# SCO4136 – Metal-sensitive transcriptional regulator in Streptomyces coelicolor

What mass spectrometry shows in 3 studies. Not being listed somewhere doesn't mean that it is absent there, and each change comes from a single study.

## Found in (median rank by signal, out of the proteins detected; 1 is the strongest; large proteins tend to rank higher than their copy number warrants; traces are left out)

* cultured cells; #1100 of 2000 (3 studies, 1000 to 1200)

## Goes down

* strain 2H1I vs wild type — Streptomyces coelicolor colonies grown on SFM agar — 2.1-fold (n=3)
* strain 9H1A vs wild type — Streptomyces coelicolor colonies grown on SFM agar — 4.1-fold (n=3)
* strain 9H1B vs wild type — Streptomyces coelicolor colonies grown on SFM agar — 1.5-fold (n=3)